Mitosis protein dim1, putative (PF3D7_1231500) in Plasmodium falciparum

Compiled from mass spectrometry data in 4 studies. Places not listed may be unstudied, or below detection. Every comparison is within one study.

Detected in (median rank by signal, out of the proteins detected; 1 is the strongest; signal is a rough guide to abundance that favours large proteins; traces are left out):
- cultured cells [no. 820 of 3800 (2 studies, 660 to 990)]
- stage V gametocytes [no. 1300 of 2300 (1 study)]
- gametocytes [no. 2600 of 4300 (1 study)]
- asexual blood stage (Plasmodium falciparum with Homo sapiens) [no. 3700 of 5900 (1 study)]